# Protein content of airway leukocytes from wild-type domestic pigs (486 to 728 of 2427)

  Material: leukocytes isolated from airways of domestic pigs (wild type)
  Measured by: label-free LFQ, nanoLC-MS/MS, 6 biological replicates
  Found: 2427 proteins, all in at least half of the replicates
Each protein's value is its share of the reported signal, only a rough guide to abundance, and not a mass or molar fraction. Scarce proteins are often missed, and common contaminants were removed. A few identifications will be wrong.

| symbol | protein | share (%) |
| --- | --- | --- |
| PDCD6IP | programmed cell death 6-interacting protein isoform X2 | 0.026 |
| MPO | myeloperoxidase | 0.026 |
| RPS15A | 40S ribosomal protein S15a isoform X2 | 0.026 |
| MAT2A | S-adenosylmethionine synthase isoform type-2 | 0.026 |
| INMT | indolethylamine N-methyltransferase | 0.026 |
| CTSS | cathepsin S | 0.026 |
| SYNCRIP | heterogeneous nuclear ribonucleoprotein Q isoform X3 | 0.026 |
| DDX1 | ATP-dependent RNA helicase DDX1 | 0.026 |
| RPL13 | 60S ribosomal protein L13 | 0.026 |
| COX4I1 | cytochrome c oxidase subunit 4 isoform 1, mitochondrial | 0.026 |
| PHB2 | prohibitin-2 | 0.026 |
| XPO1 | exportin-1 isoform X1 | 0.026 |
| SMC1A | structural maintenance of chromosomes protein 1A isoform X2 | 0.026 |
| IPO5 | importin-5 | 0.026 |
| BANF1 | barrier-to-autointegration factor | 0.026 |
| CCAR2 | cell cycle and apoptosis regulator protein 2 | 0.026 |
| GATD3 | ES1 protein homolog, mitochondrial | 0.026 |
| ACAT1 | acetyl-CoA acetyltransferase, mitochondrial isoform X1 | 0.026 |
| AHSG | alpha-2-HS-glycoprotein | 0.026 |
| NCF2 | neutrophil cytosol factor 2 | 0.026 |
| CPNE3 | copine-3 isoform X3 | 0.025 |
| PSMD2 | 26S proteasome non-ATPase regulatory subunit 2 | 0.025 |
| HNRNPUL1 | heterogeneous nuclear ribonucleoprotein U-like protein 1 | 0.025 |
| PSMA3 | proteasome subunit alpha type-3 | 0.025 |
| DEK | protein DEK | 0.025 |
| CRIP2 | cysteine-rich protein 2 isoform X2 | 0.025 |
| GYG1 | glycogenin-1 isoform X2 | 0.025 |
| PRMT1 | protein arginine N-methyltransferase 1 isoform X2 | 0.025 |
| UBE2V1 | ubiquitin-conjugating enzyme E2 variant 1 | 0.025 |
| RBBP4 | histone-binding protein RBBP4 | 0.025 |
| BUB3 | mitotic checkpoint protein BUB3 isoform X2 | 0.025 |
| CS | Citrate synthase, mitochondrial | 0.025 |
| PUF60 | poly(U)-binding-splicing factor PUF60 isoform X2 | 0.025 |
| ETHE1 | persulfide dioxygenase ETHE1, mitochondrial | 0.025 |
| CLTA | clathrin light chain A isoform X4 | 0.025 |
| RAB6A | ras-related protein Rab-6A | 0.025 |
| SUCLG1 | Succinate--CoA ligase [ADP/GDP-forming] subunit alpha, mitochondrial | 0.025 |
| P4HA1 | prolyl 4-hydroxylase subunit alpha-1 precursor | 0.025 |
| CTSC | dipeptidyl peptidase 1 isoform X1 | 0.025 |
| HMOX1 | Heme oxygenase 1 | 0.025 |
| DDX5 | probable ATP-dependent RNA helicase DDX5 isoform X2 | 0.024 |
| ESYT1 | extended synaptotagmin-1 | 0.024 |
| AKR7A2 | aflatoxin B1 aldehyde reductase member 2 | 0.024 |
| GPX1 | Glutathione peroxidase 1 | 0.024 |
| TTLL12 | tubulin--tyrosine ligase-like protein 12 | 0.024 |
| PRPF8 | pre-mRNA-processing-splicing factor 8 | 0.024 |
| PSMC2 | 26S proteasome regulatory subunit 7 | 0.024 |
| HNRNPH3 | heterogeneous nuclear ribonucleoprotein H3 isoform X2 | 0.024 |
| NME3 | nucleoside diphosphate kinase 3 isoform 2 precursor | 0.024 |
| CD163 | Scavenger receptor cysteine-rich type 1 protein M130 | 0.024 |
| GUSB | Beta-glucuronidase | 0.024 |
| ETFA | electron transfer flavoprotein subunit alpha, mitochondrial | 0.023 |
| DHX15 | pre-mRNA-splicing factor ATP-dependent RNA helicase DHX15 | 0.023 |
| DCXR | L-xylulose reductase | 0.023 |
| NASP | nuclear autoantigenic sperm protein isoform X2 | 0.023 |
| STAT3 | Signal transducer and activator of transcription 3 | 0.023 |
| USO1 | general vesicular transport factor p115 | 0.023 |
| EIF4A2 | eukaryotic initiation factor 4A-II | 0.023 |
| SARS1 | serine--tRNA ligase, cytoplasmic | 0.023 |
| SMC3 | structural maintenance of chromosomes protein 3 | 0.023 |
| HSPB6 | heat shock protein beta-6 | 0.023 |
| ILK | integrin-linked protein kinase isoform X2 | 0.023 |
| LOC110260088 | eukaryotic translation initiation factor 3 subunit C | 0.023 |
| DDOST | Dolichyl-diphosphooligosaccharide--protein glycosyltransferase 48 kDa subunit | 0.023 |
| YARS1 | tyrosine--tRNA ligase, cytoplasmic isoform X1 | 0.023 |
| NIBAN1 | protein Niban 1 | 0.023 |
| PRKAR1A | cAMP-dependent protein kinase type I-alpha regulatory subunit | 0.023 |
| BCAP31 | B-cell receptor-associated protein 31 isoform X2 | 0.022 |
| DYNLL2 | dynein light chain 2, cytoplasmic | 0.022 |
| PRDX3 | thioredoxin-dependent peroxide reductase, mitochondrial | 0.022 |
| PAFAH1B1 | Platelet-activating factor acetylhydrolase IB subunit alpha | 0.022 |
| PSMC5 | 26S proteasome regulatory subunit 8 | 0.022 |
| LOC110258364 | cysteine-rich protein 1 | 0.022 |
| RARS1 | arginine--tRNA ligase, cytoplasmic | 0.022 |
| DNM2 | dynamin-2 isoform X1 | 0.022 |
| HINT1 | histidine triad nucleotide-binding protein 1 | 0.022 |
| PSMD1 | 26S proteasome non-ATPase regulatory subunit 1 | 0.022 |
| NNT | NAD(P) transhydrogenase, mitochondrial isoform X1 | 0.022 |
| NUCB2 | nucleobindin-2 | 0.022 |
| DCTN2 | Dynactin subunit 2 | 0.022 |
| RAB14 | Ras-related protein Rab-14 | 0.022 |
| PSMC3 | 26S protease regulatory subunit 6A isoform X2 | 0.022 |
| NDRG1 | protein NDRG1 | 0.022 |
| CALD1 | caldesmon isoform X10 | 0.022 |
| SNX3 | sorting nexin-3 isoform X1 | 0.022 |
| NAPA | alpha-soluble NSF attachment protein | 0.022 |
| EIF2S1 | Eukaryotic translation initiation factor 2 subunit 1 | 0.022 |
| CRAT | carnitine O-acetyltransferase isoform X1 | 0.022 |
| PGM5 | phosphoglucomutase-like protein 5 | 0.022 |
| ATP5PO | ATP synthase peripheral stalk subunit OSCP, mitochondrial | 0.022 |
| ESD | S-formylglutathione hydrolase | 0.022 |
| NACA | nascent polypeptide-associated complex subunit alpha isoform X2 | 0.021 |
| TPR | nucleoprotein TPR isoform X1 | 0.021 |
| ETFB | Electron transfer flavoprotein subunit beta | 0.021 |
| RAB5C | ras-related protein Rab-5C | 0.021 |
| SNRPD2 | small nuclear ribonucleoprotein Sm D2 | 0.021 |
| PCNA | proliferating cell nuclear antigen | 0.021 |
| RPS27L | 40S ribosomal protein S27-like | 0.021 |
| ENPP6 | ectonucleotide pyrophosphatase/phosphodiesterase family member 6 | 0.021 |
| ATP6V1B2 | V-type proton ATPase subunit B, brain isoform | 0.021 |
| SEC23A | protein transport protein Sec23A | 0.021 |
| PSMC6 | 26S protease regulatory subunit 10B | 0.021 |
| ALDH1L2 | mitochondrial 10-formyltetrahydrofolate dehydrogenase | 0.021 |
| PDPK1 | 3-phosphoinositide-dependent protein kinase 1 | 0.021 |
| SOD2 | superoxide dismutase | 0.021 |
| PSMB1 | proteasome subunit beta type-1 | 0.021 |
| CYRIB | CYFIP-related Rac1 interactor B | 0.02 |
| GSR | glutathione reductase, mitochondrial | 0.02 |
| RNPEP | aminopeptidase B | 0.02 |
| RAD23B | UV excision repair protein RAD23 homolog B | 0.02 |
| LOC100622246 | carbonyl reductase | 0.02 |
| RPS13 | 40S ribosomal protein S13 | 0.02 |
| MTAP | S-methyl-5-thioadenosine phosphorylase | 0.02 |
| BLVRB | flavin reductase (NADPH) | 0.02 |
| RPL23 | Large ribosomal subunit protein uL14 | 0.02 |
| NAP1L1 | nucleosome assembly protein 1-like 1 isoform X1 | 0.02 |
| ARHGAP1 | rho GTPase-activating protein 1 isoform X2 | 0.02 |
| TMPO | thymopoietin | 0.02 |
| HADHB | trifunctional enzyme subunit beta, mitochondrial | 0.02 |
| HCFC1 | host cell factor 1 | 0.02 |
| LBR | lamin-B receptor | 0.02 |
| HSPA12B | heat shock 70 kDa protein 12B isoform X2 | 0.02 |
| BASP1 | brain acid soluble protein 1 | 0.02 |
| MAPK1 | mitogen-activated protein kinase 1 | 0.02 |
| AARS1 | alanine--tRNA ligase, cytoplasmic | 0.02 |
| NUTF2 | nuclear transport factor 2 | 0.02 |
| SNRPD3 | small nuclear ribonucleoprotein Sm D3 isoform X1 | 0.02 |
| UQCRC2 | cytochrome b-c1 complex subunit 2, mitochondrial | 0.02 |
| EEF1B | Elongation factor 1-beta | 0.02 |
| TXNL1 | thioredoxin-like protein 1 | 0.02 |
| ACIN1 | apoptotic chromatin condensation inducer in the nucleus isoform X6 | 0.02 |
| USP5 | ubiquitin carboxyl-terminal hydrolase 5 isoform X3 | 0.02 |
| FKBP9 | peptidyl-prolyl cis-trans isomerase FKBP9 precursor | 0.02 |
| CYB5R3 | NADH-cytochrome b5 reductase 3-like | 0.02 |
| SUPT16H | FACT complex subunit SPT16 isoform X2 | 0.02 |
| RPL28 | 60S ribosomal protein L28 isoform X1 | 0.019 |
| FABP3 | Fatty acid-binding protein, heart | 0.019 |
| UGGT1 | UDP-glucose:glycoprotein glucosyltransferase 1 isoform X2 | 0.019 |
| PGLS | 6-phosphogluconolactonase isoform X1 | 0.019 |
| GSTO1 | Glutathione S-transferase omega-1 | 0.019 |
| CNN3 | calponin-3 | 0.019 |
| PACSIN2 | protein kinase C and casein kinase substrate in neurons protein 2 isoform X1 | 0.019 |
| PEPD | xaa-Pro dipeptidase | 0.019 |
| FH | Fumarate hydratase, mitochondrial | 0.019 |
| FOLR3 | folate receptor 1 isoform X3 | 0.019 |
| ADH5 | alcohol dehydrogenase class-3 | 0.019 |
| SLC25A3 | phosphate carrier protein, mitochondrial | 0.019 |
| ASRGL1 | isoaspartyl peptidase/L-asparaginase isoform X1 | 0.019 |
| FAH | fumarylacetoacetase | 0.019 |
| COMT | catechol O-methyltransferase isoform X1 | 0.019 |
| DLD | Dihydrolipoyl dehydrogenase, mitochondrial | 0.019 |
| PRPS1 | ribose-phosphate pyrophosphokinase 1 | 0.019 |
| PSME2 | Proteasome activator complex subunit 2 | 0.019 |
| MAN2B1 | lysosomal alpha-mannosidase isoform X2 | 0.018 |
| RPS9 | 40S ribosomal protein S9 | 0.018 |
| QDPR | Dihydropteridine reductase | 0.018 |
| RPL17 | 60S ribosomal protein L17 isoform X1 | 0.018 |
| ATP5F1C | ATP synthase subunit gamma, mitochondrial isoform X1 | 0.018 |
| STAT1 | Signal transducer and activator of transcription 1 | 0.018 |
| LRRFIP1 | leucine-rich repeat flightless-interacting protein 1 isoform X34 | 0.018 |
| ITGB1 | Integrin beta-1 | 0.018 |
| DECR1 | 2,4-dienoyl-CoA reductase, mitochondrial | 0.018 |
| GBE1 | 1,4-alpha-glucan-branching enzyme | 0.018 |
| UTRN | utrophin isoform X4 | 0.018 |
| AP2A1 | AP-2 complex subunit alpha-1 isoform X2 | 0.018 |
| RPL10 | Large ribosomal subunit protein uL16 | 0.018 |
| ALB | Albumin | 0.018 |
| EWSR1 | RNA-binding protein EWS isoform X11 | 0.018 |
| CELF2 | CUGBP Elav-like family member 2 isoform X3 | 0.018 |
| COPE | coatomer subunit epsilon | 0.018 |
| HPRT1 | Hypoxanthine-guanine phosphoribosyltransferase | 0.018 |
| NSFL1C | NSFL1 cofactor p47 | 0.018 |
| EIF3I | eukaryotic translation initiation factor 3 subunit I | 0.018 |
| NHERF1 | Na(+)/H(+) exchange regulatory cofactor NHE-RF1 | 0.018 |
| PXN | paxillin isoform X7 | 0.018 |
| PHGDH | D-3-phosphoglycerate dehydrogenase | 0.018 |
| PSMD11 | 26S proteasome non-ATPase regulatory subunit 11 | 0.018 |
| S100A4 | protein S100-A4 isoform X2 | 0.018 |
| RPL27A | 60S ribosomal protein L27a | 0.018 |
| PSPC1 | paraspeckle component 1 isoform X1 | 0.018 |
| RPL8 | 60S ribosomal protein L8 | 0.018 |
| GLIPR2 | Golgi-associated plant pathogenesis-related protein 1 | 0.018 |
| LPP | lipoma-preferred partner | 0.018 |
| NT5C2 | cytosolic purine 5-nucleotidase | 0.018 |
| G3BP1 | ras GTPase-activating protein-binding protein 1 isoform X1 | 0.018 |
| FCN1/FCN2 | Ficolin-1 | 0.018 |
| RALY | RNA-binding protein Raly isoform X1 | 0.018 |
| SH3BGRL | SH3 domain-binding glutamic acid-rich-like protein isoform X2 | 0.018 |
| RBM39 | RNA-binding protein 39 isoform X4 | 0.017 |
| ATP5PB | ATP synthase F(0) complex subunit B1, mitochondrial | 0.017 |
| RAC2 | ras-related C3 botulinum toxin substrate 2 isoform X2 | 0.017 |
| NUMB | protein numb homolog isoform X8 | 0.017 |
| RPS5 | 40S ribosomal protein S5 | 0.017 |
| PRKAR2A | cAMP-dependent protein kinase type II-alpha regulatory subunit | 0.017 |
| SYK | Tyrosine-protein kinase SYK | 0.017 |
| KARS1 | lysine--tRNA ligase isoform X2 | 0.017 |
| VPS29 | vacuolar protein sorting-associated protein 29 isoform X2 | 0.017 |
| COX6B | cytochrome c oxidase subunit 6B1 isoform X1 | 0.017 |
| RBM4 | RNA-binding protein 4 isoform X1 | 0.017 |
| MMP9 | matrix metalloproteinase-9 precursor | 0.017 |
| NDUFS1 | NADH-ubiquinone oxidoreductase 75 kDa subunit, mitochondrial | 0.017 |
| NUDC | nuclear migration protein nudC | 0.017 |
| PPA1 | inorganic pyrophosphatase | 0.017 |
| AK2 | adenylate kinase 2, mitochondrial isoform X2 | 0.017 |
| GSPT1 | eukaryotic peptide chain release factor GTP-binding subunit ERF3A isoform X2 | 0.017 |
| RAB2A | ras-related protein Rab-2A | 0.017 |
| FMNL1 | formin-like protein 1 isoform X3 | 0.017 |
| PLIN3 | Perilipin-3 | 0.017 |
| SCP2 | non-specific lipid-transfer protein | 0.017 |
| PYCARD | apoptosis-associated speck-like protein containing a CARD | 0.017 |
| SH3GL1 | endophilin-A2 isoform X2 | 0.017 |
| GALK1 | galactokinase | 0.017 |
| ARHGAP45 | minor histocompatibility protein HA-1 isoform X3 | 0.017 |
| PCMT1 | Protein-L-isoaspartate(D-aspartate) O-methyltransferase | 0.016 |
| ACTR1A | alpha-centractin | 0.016 |
| CTBP1 | C-terminal-binding protein 1 isoform X5 | 0.016 |
| NME1 | nucleoside diphosphate kinase A isoform X1 | 0.016 |
| RPL9 | 60S ribosomal protein L9 isoform X1 | 0.016 |
| RPL6 | Large ribosomal subunit protein eL6 | 0.016 |
| COX5B | Cytochrome c oxidase subunit 5B, mitochondrial | 0.016 |
| MTPN | myotrophin isoform X1 | 0.016 |
| RPL32 | Large ribosomal subunit protein eL32 | 0.016 |
| ACO1 | cytoplasmic aconitate hydratase | 0.016 |
| ACADVL | very long-chain specific acyl-CoA dehydrogenase, mitochondrial isoform X3 | 0.016 |
| API5 | apoptosis inhibitor 5 isoform X2 | 0.016 |
| SEC13 | protein SEC13 homolog | 0.016 |
| H3C12 | histone H3.1 | 0.016 |
| IMPDH2 | inosine-5-monophosphate dehydrogenase 2 isoform X2 | 0.016 |
| CYBB | NADPH oxidase 2 | 0.016 |
| SRRT | serrate RNA effector molecule homolog | 0.016 |
| CAST | calpastatin isoform X10 | 0.016 |
| PPP2CA | Serine/threonine-protein phosphatase 2A catalytic subunit alpha isoform | 0.016 |
| FLOT1 | Flotillin-1 | 0.016 |
| SAFB | scaffold attachment factor B1 isoform X2 | 0.016 |
| PR39 | Antibacterial protein PR-39 | 0.016 |
| SH3BP1 | SH3 domain-binding protein 1 | 0.016 |
| FLOT2 | flotillin-2 isoform X1 | 0.016 |
| CTNNA1 | catenin alpha-1 | 0.016 |
| DCTN1 | dynactin subunit 1 isoform X11 | 0.016 |
| SNX6 | sorting nexin-6 | 0.016 |
| HNRNPA0 | heterogeneous nuclear ribonucleoprotein A0 | 0.016 |
| CTTN | src substrate cortactin isoform X3 | 0.016 |
| ATP5PF | ATP synthase-coupling factor 6, mitochondrial | 0.016 |